# Escherichia coli evgS Sensor protein EvgS [P30855]

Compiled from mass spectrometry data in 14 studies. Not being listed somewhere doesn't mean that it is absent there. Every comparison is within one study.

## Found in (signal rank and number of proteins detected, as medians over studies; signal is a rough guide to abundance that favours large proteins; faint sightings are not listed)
cultured cells: no. 1500 of 2500 (7 studies, 940 to 1700)
cultured cells (Escherichia coli with Escherichia virus T7): no. 1600 of 2700 (1 study)

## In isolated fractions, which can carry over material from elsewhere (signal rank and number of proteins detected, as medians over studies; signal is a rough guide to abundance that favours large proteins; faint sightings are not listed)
cultured cells, membrane vesicles, gradient fraction 4: no. 490 of 2000 (1 study)
cultured cells, membrane vesicles, gradient fraction 5: no. 500 of 2000 (1 study)
cultured cells, membrane vesicles, gradient fraction 3: no. 480 of 1600 (1 study)
cultured cells, membrane vesicles, gradient fraction 6: no. 570 of 2000 (1 study)

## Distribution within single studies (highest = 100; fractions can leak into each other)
fractions of cultured cells: membrane vesicles, gradient fraction 4 100, membrane vesicles, gradient fraction 5 89, membrane vesicles, gradient fraction 3 86, membrane vesicles, gradient fraction 6 72, down to membrane vesicles 45
fractions of cultured cells: Tris/SDS-soluble fraction 100, Tris/Triton X-100-soluble fraction 75

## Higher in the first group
5x rnpA49 amplification vs rnpA49 parent, both at 30 C, in Escherichia coli K-12 MG1655 cultures: 2-fold (n=2)
5x rnpA49 amplification vs rnpA49 parent, both at 40 C, in Escherichia coli K-12 MG1655 cultures: 1.5-fold (n=2)
tolC ybjP double deletion vs wild type, exponential phase, in Escherichia coli BW25113 cells grown in Mueller Hinton broth, exponential phase: quantified only in ΔtolC ΔybjP exponential (n=3)

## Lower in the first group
editing-deficient IleRS vs wild-type IleRS, both with clpB deletion and valine added, in Escherichia coli K-12 cells: 1.7-fold (n=4)
editing-deficient IleRS vs wild-type IleRS, both with clpB deletion and norvaline added, in Escherichia coli K-12 cells: 3.4-fold (n=4)
valine added vs no addition, editing-deficient IleRS with clpB deletion, in Escherichia coli K-12 cells: 2-fold (n=4)
norvaline added vs no addition, editing-deficient IleRS with clpB deletion, in Escherichia coli K-12 cells: 2.9-fold (n=4); this study has 2 more such comparisons
hfq deletion vs wild type, in Escherichia coli K-12 MG1655 cells grown in Gutnick minimal medium and nitrogen-starved for 24 h: 1.4-fold (n=3)
nitroxoline-resistant mutant M1 vs wild type, in Escherichia coli ATCC 25922 grown to early stationary phase in Mueller-Hinton broth: quantified only in wild type (n=4)
nitroxoline-resistant mutant M7 vs wild type, in Escherichia coli ATCC 25922 grown to early stationary phase in Mueller-Hinton broth: quantified only in wild type (n=4)

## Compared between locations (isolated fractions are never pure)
Tris/Triton X-100-soluble fraction vs Tris-soluble fraction, in Escherichia coli K-12 MG1655 cells grown in LB to early stationary phase: quantified only in Triton-soluble (n=3)
Tris/SDS-soluble fraction vs Tris-soluble fraction, in Escherichia coli K-12 MG1655 cells grown in LB to early stationary phase: quantified only in SDS-soluble (n=3)